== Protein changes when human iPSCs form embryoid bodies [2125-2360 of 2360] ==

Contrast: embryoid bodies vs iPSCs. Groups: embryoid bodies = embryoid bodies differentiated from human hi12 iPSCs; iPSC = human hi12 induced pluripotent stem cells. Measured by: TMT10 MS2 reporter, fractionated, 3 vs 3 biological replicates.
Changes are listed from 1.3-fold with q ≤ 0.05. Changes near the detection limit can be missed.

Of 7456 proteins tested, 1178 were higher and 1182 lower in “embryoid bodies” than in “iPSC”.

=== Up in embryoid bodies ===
gene_name	protein_id	protein_name	factor	replicates_agreeing
SEMA5A	Q13591	Semaphorin-5A	1.3-fold	3/3
ASH2L	Q9UBL3	Set1/Ash2 histone methyltransferase complex subunit ASH2	1.3-fold	3/3
FAM120B	Q96EK7	Constitutive coactivator of peroxisome proliferator-activated receptor gamma	1.3-fold	3/3
TFRC	P02786	Transferrin receptor protein 1	1.3-fold	3/3
ZHX2	Q9Y6X8	Zinc fingers and homeoboxes protein 2	1.3-fold	3/3
ARHGEF11	O15085	Rho guanine nucleotide exchange factor 11	1.3-fold	3/3
RAB23	Q9ULC3	Ras-related protein Rab-23	1.3-fold	3/3
RP9	Q8TA86	Retinitis pigmentosa 9 protein	1.3-fold	3/3
LMNB1	P20700	Lamin-B1	1.3-fold	3/3
ERH	P84090	Enhancer of rudimentary homolog	1.3-fold	3/3
ACADSB	P45954	Short/branched chain specific acyl-CoA dehydrogenase, mitochondrial	1.3-fold	3/3
P4HTM	Q9NXG6	Transmembrane prolyl 4-hydroxylase	1.3-fold	3/3
ZNF48	Q96MX3	Zinc finger protein 48	1.3-fold	3/3
RBM22	Q9NW64	Pre-mRNA-splicing factor RBM22	1.3-fold	3/3
TRIOBP	Q9H2D6	TRIO and F-actin-binding protein	1.3-fold	3/3
LOXL2	Q9Y4K0	Lysyl oxidase homolog 2	1.3-fold	3/3
SLC35F6	Q8N357	Solute carrier family 35 member F6	1.3-fold	3/3
UBR7	Q8N806	Putative E3 ubiquitin-protein ligase UBR7	1.3-fold	3/3
RABL6	Q3YEC7	Rab-like protein 6	1.3-fold	3/3
DYNLT1	P63172	Dynein light chain Tctex-type 1	1.3-fold	3/3
PFKFB3	Q16875	6-phosphofructo-2-kinase/fructose-2,6-bisphosphatase 3	1.3-fold	3/3
CTSZ	Q9UBR2	Cathepsin Z	1.3-fold	3/3
SERF2	P84101	Small EDRK-rich factor 2	1.3-fold	3/3
API5	Q9BZZ5	Apoptosis inhibitor 5	1.3-fold	3/3
TCEA1	P23193	Transcription elongation factor A protein 1	1.3-fold	3/3
RUFY1	Q96T51	RUN and FYVE domain-containing protein 1	1.3-fold	3/3
ABAT	P80404	4-aminobutyrate aminotransferase, mitochondrial	1.3-fold	3/3
GDPGP1	Q6ZNW5	GDP-D-glucose phosphorylase 1	1.3-fold	3/3
CRELD2	Q6UXH1	Protein disulfide isomerase CRELD2	1.3-fold	3/3
SLC27A4	Q6P1M0	Long-chain fatty acid transport protein 4	1.3-fold	3/3
ZNF318	Q5VUA4	Zinc finger protein 318	1.3-fold	3/3
SLC67A1	Q96BI1	Solute carrier family 67 member A1	1.3-fold	3/3
APPL2	Q8NEU8	DCC-interacting protein 13-beta	1.3-fold	3/3
AKAP12	Q02952	A-kinase anchor protein 12	1.3-fold	3/3
CCDC9	Q9Y3X0	Coiled-coil domain-containing protein 9	1.3-fold	3/3
CLCN7	P51798	H(+)/Cl(-) exchange transporter 7	1.3-fold	3/3
CIZ1	Q9ULV3	Cip1-interacting zinc finger protein	1.3-fold	3/3
MED13L	Q71F56	Mediator of RNA polymerase II transcription subunit 13-like	1.3-fold	3/3
POGLUT3	Q7Z4H8	Protein O-glucosyltransferase 3	1.3-fold	3/3
SMAD5/SMAD1	Q99717	Mothers against decapentaplegic homolog 5	1.3-fold	3/3
RAE1	P78406	mRNA export factor RAE1	1.3-fold	3/3
COMMD1	Q8N668	COMM domain-containing protein 1	1.3-fold	3/3
OARD1	Q9Y530	ADP-ribose glycohydrolase OARD1	1.3-fold	3/3
WASF1	Q92558	Actin-binding protein WASF1	1.3-fold	3/3
DPF2	Q92785	Zinc finger protein ubi-d4	1.3-fold	3/3
ZMAT5	Q9UDW3	Zinc finger matrin-type protein 5	1.3-fold	3/3
TMPO	P42166	Lamina-associated polypeptide 2, isoform alpha	1.3-fold	3/3
CEP78	Q5JTW2	Centrosomal protein of 78 kDa	1.3-fold	3/3
PDXP	Q96GD0	Chronophin	1.3-fold	3/3
SAP30	O75446	Histone deacetylase complex subunit SAP30	1.3-fold	3/3
TNS3	Q68CZ2	Tensin-3	1.3-fold	3/3
KDM5C	P41229	Lysine-specific demethylase 5C	1.3-fold	3/3
ALKBH5	Q6P6C2	RNA demethylase ALKBH5	1.3-fold	3/3
BRCA1	P38398	Breast cancer type 1 susceptibility protein	1.3-fold	3/3
MBD2	Q9UBB5	Methyl-CpG-binding domain protein 2	1.3-fold	3/3
MMTAG2	Q9BU76	Multiple myeloma tumor-associated protein 2	1.3-fold	3/3
MED18	Q9BUE0	Mediator of RNA polymerase II transcription subunit 18	1.3-fold	3/3
CNP	P09543	2',3'-cyclic-nucleotide 3'-phosphodiesterase	1.3-fold	3/3
TMX3	Q96JJ7	Protein disulfide-isomerase TMX3	1.3-fold	3/3
SUMF2	Q8NBJ7	Inactive C-alpha-formylglycine-generating enzyme 2	1.3-fold	3/3
TSC2	P49815	Tuberin	1.3-fold	3/3
TBC1D23	Q9NUY8	TBC1 domain family member 23	1.3-fold	3/3
HSPB8	Q9UJY1	Heat shock protein beta-8	1.3-fold	3/3
HNRNPLL	Q8WVV9	Heterogeneous nuclear ribonucleoprotein L-like	1.3-fold	3/3
CDKN2AIP	Q9NXV6	CDKN2A-interacting protein	1.3-fold	3/3
EEPD1	Q7L9B9	Endonuclease/exonuclease/phosphatase family domain-containing protein 1	1.3-fold	3/3
YWHAZ	P63104	14-3-3 protein zeta/delta	1.3-fold	3/3
TARDBP	Q13148	TAR DNA-binding protein 43	1.3-fold	3/3
TAF15	Q92804	TATA-binding protein-associated factor 2N	1.3-fold	3/3
ARID3A	Q99856	AT-rich interactive domain-containing protein 3A	1.3-fold	3/3
ZNF3	P17036	Zinc finger protein 3	1.3-fold	3/3
BRMS1L	Q5PSV4	Breast cancer metastasis-suppressor 1-like protein	1.3-fold	3/3
HNRNPUL2	Q1KMD3	Heterogeneous nuclear ribonucleoprotein U-like protein 2	1.3-fold	3/3
FAM114A2	Q9NRY5	Protein FAM114A2	1.3-fold	3/3
SLC2A3/SLC2A14	P11169	Solute carrier family 2, facilitated glucose transporter member 3	1.3-fold	3/3
MYL12A/MYL12B	P19105	Myosin regulatory light chain 12A	1.3-fold	3/3
INPPL1	O15357	Phosphatidylinositol 3,4,5-trisphosphate 5-phosphatase 2	1.3-fold	3/3
ERI3	O43414	ERI1 exoribonuclease 3	1.3-fold	3/3
SIVA1	O15304	Apoptosis regulatory protein Siva	1.3-fold	3/3
NUDT11	Q96G61	Diphosphoinositol polyphosphate phosphohydrolase 3-beta	1.3-fold	3/3
ARHGAP21	Q5T5U3	Rho GTPase-activating protein 21	1.3-fold	3/3
SEPTIN3	Q9UH03	Neuronal-specific septin-3	1.3-fold	3/3
MYL9	P24844	Myosin regulatory light polypeptide 9	1.3-fold	3/3
TGFB1I1	O43294	Transforming growth factor beta-1-induced transcript 1 protein	1.3-fold	3/3
ZNF326	Q5BKZ1	DBIRD complex subunit ZNF326	1.3-fold	3/3
RSRC2	Q7L4I2	Arginine/serine-rich coiled-coil protein 2	1.3-fold	3/3
SCAF11	Q99590	Protein SCAF11	1.3-fold	3/3
XPC	Q01831	DNA repair protein complementing XP-C cells	1.3-fold	3/3
SRSF9	Q13242	Serine/arginine-rich splicing factor 9	1.3-fold	3/3
ARHGAP5	Q13017	Rho GTPase-activating protein 5	1.3-fold	3/3
SEPTIN2	Q15019	Septin-2	1.3-fold	3/3
LYRM1	O43325	LYR motif-containing protein 1	1.3-fold	3/3
GLOD4	Q9HC38	Glyoxalase domain-containing protein 4	1.3-fold	3/3
MAGED2	Q9UNF1	Melanoma-associated antigen D2	1.3-fold	3/3
RAB31	Q13636	Ras-related protein Rab-31	1.3-fold	3/3
NXT1/NXT2	Q9UKK6	NTF2-related export protein 1	1.3-fold	3/3
ATF2	P15336	Cyclic AMP-dependent transcription factor ATF-2	1.3-fold	3/3
PVR	P15151	Poliovirus receptor	1.3-fold	3/3
YWHAB	P31946	14-3-3 protein beta/alpha	1.3-fold	3/3
SIN3A	Q96ST3	Paired amphipathic helix protein Sin3a	1.3-fold	3/3
POFUT1	Q9H488	GDP-fucose protein O-fucosyltransferase 1	1.3-fold	3/3
KLC4	Q9NSK0	Kinesin light chain 4	1.3-fold	3/3
ZFYVE16	Q7Z3T8	Zinc finger FYVE domain-containing protein 16	1.3-fold	3/3
RPA3	P35244	Replication protein A 14 kDa subunit	1.3-fold	3/3
NCAPH	Q15003	Condensin complex subunit 2	1.3-fold	3/3
CSRP2	Q16527	Cysteine and glycine-rich protein 2	1.3-fold	3/3
PRR36	Q9H6K5	Proline-rich protein 36	1.3-fold	3/3
KIF5B	P33176	Kinesin-1 heavy chain	1.3-fold	3/3
USP47	Q96K76	Ubiquitin carboxyl-terminal hydrolase 47	1.3-fold	3/3
LMOD1	P29536	Leiomodin-1	1.3-fold	3/3
LRP6	O75581	Low-density lipoprotein receptor-related protein 6	1.3-fold	3/3
RBMX	P38159	RNA-binding motif protein, X chromosome	1.3-fold	3/3
CDK2AP1/CDK2AP2	O14519	Cyclin-dependent kinase 2-associated protein 1	1.3-fold	3/3
PRKCD	Q05655	Protein kinase C delta type	1.3-fold	3/3
SP3	Q02447	Transcription factor Sp3	1.3-fold	3/3
DDX17	Q92841	Probable ATP-dependent RNA helicase DDX17	1.3-fold	3/3

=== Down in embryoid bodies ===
gene_name	accession	description	factor	replicates_agreeing
SSX2IP	Q9Y2D8	Afadin- and alpha-actinin-binding protein	1.3-fold	3/3
UBR2	Q8IWV8	E3 ubiquitin-protein ligase UBR2	1.3-fold	3/3
SDCCAG8	Q86SQ7	Serologically defined colon cancer antigen 8	1.3-fold	3/3
SKA2	Q8WVK7	Spindle and kinetochore-associated protein 2	1.3-fold	3/3
LACTB	P83111	Serine beta-lactamase-like protein LACTB, mitochondrial	1.3-fold	3/3
HDAC1	Q13547	Histone deacetylase 1	1.3-fold	3/3
STX4	Q12846	Syntaxin-4	1.3-fold	3/3
MARCHF6	O60337	E3 ubiquitin-protein ligase MARCHF6	1.3-fold	3/3
ACOX1	Q15067	Peroxisomal acyl-coenzyme A oxidase 1	1.3-fold	3/3
GCFC2	P16383	Intron Large complex component GCFC2	1.3-fold	3/3
POLR3A	O14802	DNA-directed RNA polymerase III subunit RPC1	1.3-fold	3/3
HSPA4	P34932	Heat shock 70 kDa protein 4	1.3-fold	3/3
AGK	Q53H12	Acylglycerol kinase, mitochondrial	1.3-fold	3/3
APRT	P07741	Adenine phosphoribosyltransferase	1.3-fold	3/3
SARS2	Q9NP81	Serine--tRNA ligase, mitochondrial	1.3-fold	3/3
WDR43	Q15061	WD repeat-containing protein 43	1.3-fold	3/3
SDC1	P18827	Syndecan-1	1.3-fold	3/3
TRAPPC2L	Q9UL33	Trafficking protein particle complex subunit 2-like protein	1.3-fold	3/3
MRPL1	Q9BYD6	Large ribosomal subunit protein uL1m	1.3-fold	3/3
SACM1L	Q9NTJ5	Phosphatidylinositol-3-phosphatase SAC1	1.3-fold	3/3
DAGLB	Q8NCG7	Diacylglycerol lipase-beta	1.3-fold	3/3
WRN	Q14191	Bifunctional 3'-5' exonuclease/ATP-dependent helicase WRN	1.3-fold	3/3
CDC25C	P30307	M-phase inducer phosphatase 3	1.3-fold	3/3
NOMO3	P69849	BOS complex subunit NOMO3	1.3-fold	3/3
FRMD8	Q9BZ67	FERM domain-containing protein 8	1.3-fold	3/3
CTBP2	P56545	C-terminal-binding protein 2	1.3-fold	3/3
EIF2S3/EIF2S3B	P41091	Eukaryotic translation initiation factor 2 subunit 3	1.3-fold	3/3
DHX36	Q9H2U1	ATP-dependent DNA/RNA helicase DHX36	1.3-fold	3/3
PSRC1	Q5T2Z1	Proline and serine rich coiled-coil 1	1.3-fold	3/3
UQCRC2	P22695	Cytochrome b-c1 complex subunit 2, mitochondrial	1.3-fold	3/3
BIRC6	Q9NR09	Dual E2 ubiquitin-conjugating enzyme/E3 ubiquitin-protein ligase BIRC6	1.3-fold	3/3
AGL	P35573	Glycogen debranching enzyme	1.3-fold	3/3
ITGA2	P17301	Integrin alpha-2	1.3-fold	3/3
MTMR10	Q9NXD2	Myotubularin-related protein 10	1.3-fold	3/3
MTMR12	Q9C0I1	Myotubularin-related protein 12	1.3-fold	3/3
GMIP	Q9P107	GEM-interacting protein	1.3-fold	3/3
LRRC8A	Q8IWT6	Volume-regulated anion channel subunit LRRC8A	1.3-fold	3/3
POLR1G	O15446	DNA-directed RNA polymerase I subunit RPA34	1.3-fold	3/3
URGCP	Q8TCY9	Up-regulator of cell proliferation	1.3-fold	3/3
NDUFB6	O95139	NADH dehydrogenase [ubiquinone] 1 beta subcomplex subunit 6	1.3-fold	3/3
CLCC1	Q96S66	Chloride channel CLIC-like protein 1	1.3-fold	3/3
B2M	P61769	Beta-2-microglobulin	1.3-fold	3/3
POLG	P54098	DNA polymerase subunit gamma-1	1.3-fold	3/3
MIS18A	Q9NYP9	Protein Mis18-alpha	1.3-fold	3/3
DNPEP	Q9ULA0	Aspartyl aminopeptidase	1.3-fold	3/3
RBCK1	Q9BYM8	RanBP-type and C3HC4-type zinc finger-containing protein 1	1.3-fold	3/3
AHCY	P23526	Adenosylhomocysteinase	1.3-fold	3/3
RPS28	P62857	Small ribosomal subunit protein eS28	1.3-fold	3/3
NCOA4	Q13772	Nuclear receptor coactivator 4	1.3-fold	3/3
EIF4A2	Q14240	Eukaryotic initiation factor 4A-II	1.3-fold	3/3
CASP4	P49662	Caspase-4	1.3-fold	3/3
SURF6	O75683	Surfeit locus protein 6	1.3-fold	3/3
LARS2	Q15031	Leucine--tRNA ligase, mitochondrial	1.3-fold	3/3
PRKD2	Q9BZL6	Serine/threonine-protein kinase D2	1.3-fold	3/3
GNA13	Q14344	Guanine nucleotide-binding protein subunit alpha-13	1.3-fold	3/3
ZNF622	Q969S3	Cytoplasmic 60S subunit biogenesis factor ZNF622	1.3-fold	3/3
WDR3	Q9UNX4	WD repeat-containing protein 3	1.3-fold	3/3
PARL	Q9H300	Presenilin-associated rhomboid-like protein, mitochondrial	1.3-fold	3/3
CBL	P22681	E3 ubiquitin-protein ligase CBL	1.3-fold	3/3
TOMM22	Q9NS69	Mitochondrial import receptor subunit TOM22 homolog	1.3-fold	3/3
ATIC	P31939	Bifunctional purine biosynthesis protein ATIC	1.3-fold	3/3
ATP6V1G1	O75348	V-type proton ATPase subunit G 1	1.3-fold	3/3
MRPL46	Q9H2W6	Large ribosomal subunit protein mL46	1.3-fold	3/3
MRPL22	Q9NWU5	Large ribosomal subunit protein uL22m	1.3-fold	3/3
HCCS	P53701	Holocytochrome c-type synthase	1.3-fold	3/3
RPF2	Q9H7B2	Ribosome production factor 2 homolog	1.3-fold	3/3
KGD4	P82909	Alpha-ketoglutarate dehydrogenase component 4	1.3-fold	3/3
SFN	P31947	14-3-3 protein sigma	1.3-fold	3/3
ATP1A1	P05023	Sodium/potassium-transporting ATPase subunit alpha-1	1.3-fold	3/3
RPS27	P42677	Small ribosomal subunit protein eS27	1.3-fold	3/3
PPCS	Q9HAB8	Phosphopantothenate--cysteine ligase	1.3-fold	3/3
MIX23	Q4VC31	Protein MIX23	1.3-fold	3/3
MRPS27	Q92552	Small ribosomal subunit protein mS27	1.3-fold	3/3
ABCF2	Q9UG63	ATP-binding cassette sub-family F member 2	1.3-fold	3/3
PARP4	Q9UKK3	Protein mono-ADP-ribosyltransferase PARP4	1.3-fold	3/3
TEX10	Q9NXF1	Testis-expressed protein 10	1.3-fold	3/3
ALPK3	Q96L96	Alpha-protein kinase 3	1.3-fold	3/3
FMNL1	K7EK60	Formin like 1	1.3-fold	3/3
DNAJC19	Q96DA6	Mitochondrial import inner membrane translocase subunit TIM14	1.3-fold	3/3
NR3C1	P04150	Glucocorticoid receptor	1.3-fold	3/3
ADSS2	P30520	Adenylosuccinate synthetase isozyme 2	1.3-fold	3/3
SNX5	Q9Y5X3	Sorting nexin-5	1.3-fold	3/3
PWP2	Q15269	Periodic tryptophan protein 2 homolog	1.3-fold	3/3
GNL2	Q13823	Nucleolar GTP-binding protein 2	1.3-fold	3/3
SH3GL1	Q99961	Endophilin-A2	1.3-fold	3/3
ACSL4	O60488	Long-chain-fatty-acid--CoA ligase 4	1.3-fold	3/3
TAF7	Q15545	Transcription initiation factor TFIID subunit 7	1.3-fold	3/3
XPO6	Q96QU8	Exportin-6	1.3-fold	3/3
UTP11	Q9Y3A2	Probable U3 small nucleolar RNA-associated protein 11	1.3-fold	3/3
DLGAP5	Q15398	Disks large-associated protein 5	1.3-fold	3/3
SH2D4A	Q9H788	SH2 domain-containing protein 4A	1.3-fold	3/3
RPSA	P08865	Small ribosomal subunit protein uS2	1.3-fold	3/3
DNAJC5	Q9H3Z4	DnaJ homolog subfamily C member 5	1.3-fold	3/3
NAA15	Q9BXJ9	N-alpha-acetyltransferase 15, NatA auxiliary subunit	1.3-fold	3/3
STX3	Q13277	Syntaxin-3	1.3-fold	3/3
BLVRA	P53004	Biliverdin reductase A	1.3-fold	3/3
PWP1	Q13610	Periodic tryptophan protein 1 homolog	1.3-fold	3/3
MTHFS	P49914	5-formyltetrahydrofolate cyclo-ligase	1.3-fold	3/3
UCHL3	P15374	Ubiquitin carboxyl-terminal hydrolase isozyme L3	1.3-fold	3/3
ZNF598	Q86UK7	E3 ubiquitin-protein ligase ZNF598	1.3-fold	3/3
PLEKHO2	Q8TD55	Pleckstrin homology domain-containing family O member 2	1.3-fold	3/3
MGMT	P16455	Methylated-DNA--protein-cysteine methyltransferase	1.3-fold	3/3
CBFA2T2	O43439	Protein CBFA2T2	1.3-fold	3/3
GFM1	Q96RP9	Elongation factor G, mitochondrial	1.3-fold	3/3
TSPYL1	Q9H0U9	Testis-specific Y-encoded-like protein 1	1.3-fold	3/3
PRPS2	P11908	Ribose-phosphate pyrophosphokinase 2	1.3-fold	3/3
BMS1	Q14692	Ribosome biogenesis protein BMS1 homolog	1.3-fold	3/3
TUFM	P49411	Elongation factor Tu, mitochondrial	1.3-fold	3/3
EIF4A1	P60842	Eukaryotic initiation factor 4A-I	1.3-fold	3/3
TRABD	Q9H4I3	TraB domain-containing protein	1.3-fold	3/3
PIK3C2A	O00443	Phosphatidylinositol 4-phosphate 3-kinase C2 domain-containing subunit alpha	1.3-fold	3/3
RPS3	P23396	Small ribosomal subunit protein uS3	1.3-fold	3/3
SCIN	Q9Y6U3	Scinderin	1.3-fold	3/3
SLIRP	Q9GZT3	SRA stem-loop-interacting RNA-binding protein, mitochondrial	1.3-fold	3/3
GAPVD1	Q14C86	GTPase-activating protein and VPS9 domain-containing protein 1	1.3-fold	3/3
PMPCA	Q10713	Mitochondrial-processing peptidase subunit alpha	1.3-fold	3/3
LTO1	Q8WV07	Protein LTO1 homolog	1.3-fold	3/3
MAD2L2	Q9UI95	Mitotic spindle assembly checkpoint protein MAD2B	1.3-fold	3/3
MRPS2	Q9Y399	Small ribosomal subunit protein uS2m	1.3-fold	3/3
FABP5	Q01469	Fatty acid-binding protein 5	1.3-fold	3/3